# Proteome of laser-microdissected Purkinje cells from human cerebellum (1 to 242 of 3388)

Purkinje neurons were cut by laser capture microdissection from formalin-fixed, paraffin-embedded cerebellum sections of people with ataxia-telangiectasia and of healthy controls, then analysed together. Ataxia-telangiectasia is caused by loss of the ATM kinase, which signals DNA damage and has also been linked to mechanotransduction. The disease progressively destroys Purkinje cells, the large inhibitory output neurons of the cerebellar cortex.

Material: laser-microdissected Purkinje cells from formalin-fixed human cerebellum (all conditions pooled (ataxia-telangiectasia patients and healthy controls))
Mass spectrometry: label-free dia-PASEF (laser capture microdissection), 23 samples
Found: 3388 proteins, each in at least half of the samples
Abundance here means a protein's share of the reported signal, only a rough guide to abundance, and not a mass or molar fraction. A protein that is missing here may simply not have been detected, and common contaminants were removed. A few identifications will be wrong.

symbol	accession	description	abundance (%)	detected_in
H2AZ1/H2AZ2	P0C0S5	Histone H2A.Z	1.8	23/23
H2BC12/H2BC5/H2BC4/…	O60814	Histone H2B type 1-K	1.8	23/23
H4C1	P62805	Histone H4	1.5	23/23
CKB	P12277	Creatine kinase B-type	1.3	23/23
NEFL	P07196	Neurofilament light polypeptide	1.3	23/23
TUBA1A	Q71U36	Tubulin alpha-1A chain	1.3	23/23
ACTB/ACTG1	P60709	Actin, cytoplasmic 1	1.2	23/23
TUBB4A	P04350	Tubulin beta-4A chain	1	23/23
ALDOC	P09972	Fructose-bisphosphate aldolase C	0.99	23/23
TUBB2A	Q13885	Tubulin beta-2A chain	0.93	23/23
ATP5F1A	P25705	ATP synthase F(1) complex subunit alpha, mitochondrial	0.85	23/23
INA	Q16352	Alpha-internexin	0.85	23/23
EEF1A2	Q05639	Elongation factor 1-alpha 2	0.85	23/23
GFAP	P14136	Glial fibrillary acidic protein	0.75	23/23
PKM	P14618	Pyruvate kinase PKM	0.74	23/23
HSP90AA1	P07900	Heat shock protein HSP 90-alpha	0.7	23/23
ENO1	P06733	Alpha-enolase	0.69	23/23
UBB/UBC/RPS27A/…	P0CG47	Polyubiquitin-B	0.67	23/23
ATP5F1B	P06576	ATP synthase F(1) complex subunit beta, mitochondrial	0.63	23/23
TUBA4A	P68366	Tubulin alpha-4A chain	0.61	23/23
GNAO1	P09471	Guanine nucleotide-binding protein G(o) subunit alpha	0.56	23/23
ENO2	P09104	Gamma-enolase	0.53	23/23
ALDH2	P05091	Aldehyde dehydrogenase, mitochondrial	0.52	23/23
EEF1G	P26641	Elongation factor 1-gamma	0.48	23/23
STXBP1	P61764	Syntaxin-binding protein 1	0.47	23/23
TUBA8	Q9NY65	Tubulin alpha-8 chain	0.46	23/23
GAPDH	P04406	Glyceraldehyde-3-phosphate dehydrogenase	0.42	23/23
CALB1	P05937	Calbindin	0.4	23/23
RPS9	P46781	Small ribosomal subunit protein uS4	0.39	23/23
RPL13	P26373	Large ribosomal subunit protein eL13	0.38	23/23
H1-4	P10412	Histone H1.4	0.38	23/23
MT-CO2	P00403	Cytochrome c oxidase subunit 2	0.38	23/23
PRDX1	Q06830	Peroxiredoxin-1	0.36	23/23
SH3GL2	Q99962	Endophilin-A1	0.35	23/23
HNRNPA2B1	P22626	Heterogeneous nuclear ribonucleoproteins A2/B1	0.35	23/23
H3-7	Q5TEC6	Histone H3-7	0.33	23/23
YWHAE	P62258	14-3-3 protein epsilon	0.33	23/23
HSPA8	P11142	Heat shock cognate 71 kDa protein	0.33	23/23
COX5A	P20674	Cytochrome c oxidase subunit 5A, mitochondrial	0.33	23/23
PRKCG	P05129	Protein kinase C gamma type	0.32	23/23
PPIA	P62937	Peptidyl-prolyl cis-trans isomerase A	0.32	23/23
GOT2	P00505	Aspartate aminotransferase, mitochondrial	0.32	23/23
MBP	P02686	Myelin basic protein	0.27	23/23
PDHA1	P08559	Pyruvate dehydrogenase E1 component subunit alpha, somatic form, mitochondrial	0.27	23/23
SLC25A5	P05141	ADP/ATP translocase 2	0.26	23/23
RPL18	Q07020	Large ribosomal subunit protein eL18	0.26	23/23
NEFM	P07197	Neurofilament medium polypeptide	0.26	23/23
RPL27A	P46776	Large ribosomal subunit protein uL15	0.26	23/23
ATP2A2	P16615	Sarcoplasmic/endoplasmic reticulum calcium ATPase 2	0.26	23/23
RAC1	P63000	Ras-related C3 botulinum toxin substrate 1	0.25	23/23
SPTAN1	Q13813	Spectrin alpha chain, non-erythrocytic 1	0.24	23/23
CALM1/CALM2/CALM3	P0DP23	Calmodulin-1	0.24	23/23
H2AC21	Q8IUE6	Histone H2A type 2-B	0.24	23/23
GPI	P06744	Glucose-6-phosphate isomerase	0.24	23/23
HBB	P68871	Hemoglobin subunit beta	0.24	23/23
SNRNP70	P08621	U1 small nuclear ribonucleoprotein 70 kDa	0.24	23/23
PRDX2	P32119	Peroxiredoxin-2	0.24	23/23
TUFM	P49411	Elongation factor Tu, mitochondrial	0.23	23/23
TRAP1	Q12931	Heat shock protein 75 kDa, mitochondrial	0.23	23/23
GPM6A	P51674	Neuronal membrane glycoprotein M6-a	0.23	23/23
ATP5PO	P48047	ATP synthase peripheral stalk subunit OSCP, mitochondrial	0.23	23/23
TUBB3	Q13509	Tubulin beta-3 chain	0.23	23/23
MAP1LC3A	Q9H492	Microtubule-associated protein 1 light chain 3 alpha	0.23	23/23
RPS28	P62857	Small ribosomal subunit protein eS28	0.23	23/23
YWHAG	P61981	14-3-3 protein gamma	0.22	23/23
NEFH	P12036	Neurofilament heavy polypeptide	0.22	23/23
DPYSL2	Q16555	Dihydropyrimidinase-related protein 2	0.22	23/23
RPS8	P62241	Small ribosomal subunit protein eS8	0.21	23/23
MACROH2A1	O75367	Core histone macro-H2A.1	0.21	23/23
RPS14	P62263	Small ribosomal subunit protein uS11	0.21	23/23
ITPR1	Q14643	Inositol 1,4,5-trisphosphate-gated calcium channel ITPR1	0.21	23/23
HSPA5	P11021	Endoplasmic reticulum chaperone BiP	0.2	23/23
MAP1A	P78559	Microtubule-associated protein 1A	0.2	23/23
HK1	P19367	Hexokinase-1	0.19	23/23
AP2M1	Q96CW1	AP-2 complex subunit mu	0.19	23/23
PHB2	Q99623	Prohibitin-2	0.19	23/23
RPS25	P62851	Small ribosomal subunit protein eS25	0.18	23/23
SPTBN1	Q01082	Spectrin beta chain, non-erythrocytic 1	0.18	23/23
ATP1A3	P13637	Sodium/potassium-transporting ATPase subunit alpha-3	0.18	23/23
LMNB2	Q03252	Lamin-B2	0.18	23/23
PRDX6	P30041	Peroxiredoxin-6	0.18	23/23
PHB1	P35232	Prohibitin 1	0.17	23/23
DLST	P36957	Dihydrolipoyllysine-residue succinyltransferase component of 2-oxoglutarate dehydrogenase complex, mitochondrial	0.17	23/23
TUBB	P07437	Tubulin beta chain	0.17	23/23
CS	O75390	Citrate synthase, mitochondrial	0.17	23/23
HNRNPK	P61978	Heterogeneous nuclear ribonucleoprotein K	0.17	23/23
MDH2	P40926	Malate dehydrogenase, mitochondrial	0.16	23/23
ANXA5	P08758	Annexin A5	0.16	23/23
CRMP1	Q14194	Dihydropyrimidinase-related protein 1	0.16	23/23
ATP1A2	P50993	Sodium/potassium-transporting ATPase subunit alpha-2	0.16	23/23
PFKM	P08237	ATP-dependent 6-phosphofructokinase, muscle type	0.15	23/23
YWHAH	Q04917	14-3-3 protein eta	0.15	23/23
NSF	P46459	Vesicle-fusing ATPase	0.15	23/23
GDI1	P31150	Rab GDP dissociation inhibitor alpha	0.15	23/23
RPS3	P23396	Small ribosomal subunit protein uS3	0.15	23/23
DDAH1	O94760	N(G),N(G)-dimethylarginine dimethylaminohydrolase 1	0.15	23/23
PYGB	P11216	Glycogen phosphorylase, brain form	0.15	23/23
AHCYL1	O43865	S-adenosylhomocysteine hydrolase-like protein 1	0.14	23/23
CNTN1	Q12860	Contactin-1	0.14	23/23
RPL22	P35268	Large ribosomal subunit protein eL22	0.14	23/23
RPL27	P61353	Large ribosomal subunit protein eL27	0.14	23/23
NONO	Q15233	Non-POU domain-containing octamer-binding protein	0.14	23/23
CNP	P09543	2',3'-cyclic-nucleotide 3'-phosphodiesterase	0.14	23/23
PURA	Q00577	Transcriptional activator protein Pur-alpha	0.14	23/23
TKT	P29401	Transketolase	0.14	23/23
NDUFS1	P28331	NADH-ubiquinone oxidoreductase 75 kDa subunit, mitochondrial	0.14	23/23
HNRNPC	P07910	Heterogeneous nuclear ribonucleoproteins C1/C2	0.14	23/23
PRDX3	P30048	Thioredoxin-dependent peroxide reductase, mitochondrial	0.13	23/23
SLC25A12	O75746	Electrogenic aspartate/glutamate antiporter SLC25A12, mitochondrial	0.13	23/23
FABP5	Q01469	Fatty acid-binding protein 5	0.13	23/23
HP1BP3	Q5SSJ5	Heterochromatin protein 1-binding protein 3	0.13	23/23
HSP90AB1	P08238	Heat shock protein HSP 90-beta	0.13	23/23
CCT8	P50990	T-complex protein 1 subunit theta	0.13	23/23
RPS11	P62280	Small ribosomal subunit protein uS17	0.13	23/23
NCL	P19338	Nucleolin	0.13	23/23
RPS4X	P62701	Small ribosomal subunit protein eS4, X isoform	0.12	23/23
PDIA3	P30101	Protein disulfide-isomerase A3	0.12	23/23
YWHAZ	P63104	14-3-3 protein zeta/delta	0.12	23/23
ATP5F1C	P36542	ATP synthase F(1) complex subunit gamma, mitochondrial	0.12	23/23
GLUL	P15104	Glutamine synthetase	0.12	23/23
PEBP1	P30086	Phosphatidylethanolamine-binding protein 1	0.12	23/23
DYNC1H1	Q14204	Cytoplasmic dynein 1 heavy chain 1	0.12	23/23
ACO2	Q99798	Aconitate hydratase, mitochondrial	0.12	23/23
HOMER3	Q9NSC5	Homer protein homolog 3	0.12	22/23
FARSB	Q9NSD9	Phenylalanine--tRNA ligase beta subunit	0.12	23/23
ATP5F1D	P30049	ATP synthase F(1) complex subunit delta, mitochondrial	0.12	23/23
PGK1	P00558	Phosphoglycerate kinase 1	0.12	23/23
PHGDH	O43175	D-3-phosphoglycerate dehydrogenase	0.12	23/23
CLTC	Q00610	Clathrin heavy chain 1	0.12	23/23
RPS18	P62269	Small ribosomal subunit protein uS13	0.12	23/23
HSPD1	P10809	60 kDa heat shock protein, mitochondrial	0.12	23/23
ATP6V1B2	P21281	V-type proton ATPase subunit B, brain isoform	0.12	23/23
UQCRC1	P31930	Cytochrome b-c1 complex subunit 1, mitochondrial	0.12	23/23
DSP	P15924	Desmoplakin	0.12	23/23
DDX5	P17844	Probable ATP-dependent RNA helicase DDX5	0.11	23/23
EIF4A2	Q14240	Eukaryotic initiation factor 4A-II	0.11	23/23
FABP7	O15540	Fatty acid-binding protein, brain	0.11	23/23
PPIB	P23284	Peptidyl-prolyl cis-trans isomerase B	0.11	23/23
OGDH	Q02218	2-oxoglutarate dehydrogenase complex component E1	0.11	23/23
RPL7	P18124	Large ribosomal subunit protein uL30	0.11	23/23
HPCAL1	P37235	Hippocalcin-like protein 1	0.11	23/23
NDUFA13	Q9P0J0	NADH dehydrogenase [ubiquinone] 1 alpha subcomplex subunit 13	0.11	23/23
PPM1H	Q9ULR3	Protein phosphatase 1H	0.11	23/23
UCHL1	P09936	Ubiquitin carboxyl-terminal hydrolase isozyme L1	0.1	23/23
GNAQ	P50148	Guanine nucleotide-binding protein G(q) subunit alpha	0.1	23/23
HSPA9	P38646	Stress-70 protein, mitochondrial	0.1	23/23
VCP	P55072	Transitional endoplasmic reticulum ATPase	0.1	23/23
HNRNPH2	P55795	Heterogeneous nuclear ribonucleoprotein H2	0.1	23/23
UQCRH	P07919	Cytochrome b-c1 complex subunit 6, mitochondrial	0.1	23/23
MYH10	P35580	Myosin-10	0.1	23/23
HNRNPA1	P09651	Heterogeneous nuclear ribonucleoprotein A1	0.1	23/23
GOT1	P17174	Aspartate aminotransferase, cytoplasmic	0.1	23/23
EEF2	P13639	Elongation factor 2	0.1	23/23
GLUD1	P00367	Glutamate dehydrogenase 1, mitochondrial	0.1	23/23
NDUFS2	O75306	NADH dehydrogenase [ubiquinone] iron-sulfur protein 2, mitochondrial	0.1	23/23
MTCL2	O94964	Microtubule cross-linking factor 2	0.1	23/23
RPS2	P15880	Small ribosomal subunit protein uS5	0.1	23/23
DHX9	Q08211	ATP-dependent RNA helicase A	0.099	23/23
RPL31	P62899	Large ribosomal subunit protein eL31	0.099	23/23
ATP6V1A	P38606	V-type proton ATPase catalytic subunit A	0.098	23/23
SRSF1	Q07955	Serine/arginine-rich splicing factor 1	0.098	23/23
PPP3CA	Q08209	Protein phosphatase 3 catalytic subunit alpha	0.098	23/23
ALDH1A1	P00352	Aldehyde dehydrogenase 1A1	0.098	23/23
TPI1	P60174	Triosephosphate isomerase	0.097	23/23
CYB5R3	P00387	NADH-cytochrome b5 reductase 3	0.097	23/23
RPL34	P49207	Large ribosomal subunit protein eL34	0.097	23/23
GNB2	P62879	Guanine nucleotide-binding protein G(I)/G(S)/G(T) subunit beta-2	0.097	23/23
RPL4	P36578	Large ribosomal subunit protein uL4	0.095	23/23
SPTBN2	O15020	Spectrin beta chain, non-erythrocytic 2	0.095	23/23
AP2A1	O95782	AP-2 complex subunit alpha-1	0.095	23/23
CKMT1A	P12532	Creatine kinase U-type, mitochondrial	0.095	23/23
PRDX5	P30044	Peroxiredoxin-5, mitochondrial	0.095	23/23
RPS20	P60866	Small ribosomal subunit protein uS10	0.095	23/23
LDHA	P00338	L-lactate dehydrogenase A chain	0.094	23/23
CTSD	P07339	Cathepsin D	0.094	23/23
CA8	P35219	Carbonic anhydrase-related protein	0.094	23/23
DLD	P09622	Dihydrolipoyl dehydrogenase, mitochondrial	0.094	23/23
PAFAH1B1	P43034	Platelet-activating factor acetylhydrolase IB subunit beta	0.093	23/23
HNRNPU	Q00839	Heterogeneous nuclear ribonucleoprotein U	0.093	23/23
ANXA6	P08133	Annexin A6	0.093	23/23
RPS15A	P62244	Small ribosomal subunit protein uS8	0.093	23/23
NIPSNAP1	Q9BPW8	Protein NipSnap homolog 1	0.092	23/23
PARK7	Q99497	Parkinson disease protein 7	0.092	23/23
RPSA	P08865	Small ribosomal subunit protein uS2	0.091	23/23
VIM	P08670	Vimentin	0.091	23/23
MAPK1	P28482	Mitogen-activated protein kinase 1	0.091	23/23
ATP2A3	Q93084	Sarcoplasmic/endoplasmic reticulum calcium ATPase 3	0.091	23/23
HNRNPA3	P51991	Heterogeneous nuclear ribonucleoprotein A3	0.091	23/23
LDHB	P07195	L-lactate dehydrogenase B chain	0.09	23/23
ATP5MF	P56134	ATP synthase F(0) complex subunit f, mitochondrial	0.089	23/23
DNM1	Q05193	Dynamin-1	0.089	23/23
S100A6	P06703	Protein S100-A6	0.088	23/23
NDUFS3	O75489	NADH dehydrogenase [ubiquinone] iron-sulfur protein 3, mitochondrial	0.088	23/23
CST3	P01034	Cystatin-C	0.088	23/23
ABAT	P80404	4-aminobutyrate aminotransferase, mitochondrial	0.088	23/23
SFN	P31947	14-3-3 protein sigma	0.087	23/23
ALDOA	P04075	Fructose-bisphosphate aldolase A	0.087	23/23
CAMK2B	Q13554	Calcium/calmodulin-dependent protein kinase type II subunit beta	0.086	23/23
ARF3/ARF1	P61204	ADP-ribosylation factor 3	0.086	23/23
CCT3	P49368	T-complex protein 1 subunit gamma	0.086	23/23
TNR	Q92752	Tenascin-R	0.086	23/23
TPM3	P06753	Tropomyosin alpha-3 chain	0.085	23/23
CCT4	P50991	T-complex protein 1 subunit delta	0.085	23/23
MOG	Q16653	Myelin-oligodendrocyte glycoprotein	0.085	23/23
PYGM	P11217	Glycogen phosphorylase, muscle form	0.085	23/23
LMNA	P02545	Prelamin-A/C	0.085	23/23
ARPC4	P59998	Actin-related protein 2/3 complex subunit 4	0.084	23/23
SNAP25	P60880	Synaptosomal-associated protein 25	0.084	23/23
FTL	P02792	Ferritin light chain	0.084	23/23
EEF1A1/EEF1A1P5	P68104	Elongation factor 1-alpha 1	0.083	23/23
IDH3A	P50213	Isocitrate dehydrogenase [NAD] subunit alpha, mitochondrial	0.082	23/23
DCXR	Q7Z4W1	L-xylulose reductase	0.082	23/23
PA2G4	Q9UQ80	Proliferation-associated protein 2G4	0.081	23/23
RPL12	P30050	Large ribosomal subunit protein uL11	0.081	23/23
S100A9	P06702	Protein S100-A9	0.081	23/23
ATP5PB	P24539	ATP synthase peripheral stalk subunit b, mitochondrial	0.081	23/23
MATR3	P43243	Matrin-3	0.081	23/23
PLP1	P60201	Myelin proteolipid protein	0.08	23/23
UQCRFS1	P47985	Cytochrome b-c1 complex subunit Rieske, mitochondrial	0.08	23/23
VAMP2	P63027	Vesicle-associated membrane protein 2	0.08	23/23
PLEC	Q15149	Plectin	0.079	23/23
TCP1	P17987	T-complex protein 1 subunit alpha	0.079	23/23
RPL10A	P62906	Large ribosomal subunit protein uL1	0.078	23/23
DSTN	P60981	Destrin	0.077	23/23
MSN	P26038	Moesin	0.077	23/23
RPS6KA3	P51812	Ribosomal protein S6 kinase alpha-3	0.077	23/23
CCT6A	P40227	T-complex protein 1 subunit zeta	0.077	23/23
DNM1L	O00429	Dynamin-1-like protein	0.077	23/23
RPL8	P62917	Large ribosomal subunit protein uL2	0.076	23/23
KCTD12	Q96CX2	BTB/POZ domain-containing protein KCTD12	0.076	23/23
COX6C	P09669	Cytochrome c oxidase subunit 6C	0.075	23/23
H1-0	P07305	Histone H1.0	0.075	23/23
CBR1	P16152	Carbonyl reductase [NADPH] 1	0.074	23/23
IMMT	Q16891	MICOS complex subunit MIC60	0.074	23/23
COPB2	P35606	Coatomer subunit beta'	0.074	23/23
SEPTIN11	Q9NVA2	Septin-11	0.074	23/23
SEPTIN5	Q99719	Septin-5	0.074	23/23
AP2S1	P53680	AP-2 complex subunit sigma	0.074	23/23
HSPE1	P61604	10 kDa heat shock protein, mitochondrial	0.073	23/23
ATP1B1	P05026	Sodium/potassium-transporting ATPase subunit beta-1	0.073	23/23
SRI	P30626	Sorcin	0.073	23/23
ATP2B2	Q01814	Plasma membrane calcium-transporting ATPase 2	0.073	23/23

Values are shares of the total protein signal, not absolute amounts. Aldolase C ranks ninth, but calbindin and protein kinase C gamma sit lower (29th and 41st), and glial fibrillary acidic protein outranks both. The captured material is therefore not purely Purkinje cell and also carries surrounding glia, myelinated fibres (myelin basic protein) and blood (hemoglobin, albumin). Neurofilaments, tubulins, glycolytic enzymes and histones are also abundant.